## Chlamydomonas reinhardtii CHLRE_09g389150v5 (Uncharacterized protein)

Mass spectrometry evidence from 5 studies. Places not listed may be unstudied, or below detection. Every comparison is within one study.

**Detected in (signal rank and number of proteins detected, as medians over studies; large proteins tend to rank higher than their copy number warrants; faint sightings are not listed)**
- cultured cells; #3100 of 7100 (3 studies, 1300 to 6000)

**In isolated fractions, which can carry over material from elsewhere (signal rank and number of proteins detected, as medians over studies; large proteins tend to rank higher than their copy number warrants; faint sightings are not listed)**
- cultured cells, cilia; #56 of 820 (1 study)
- cilia; #130 of 1100 (1 study)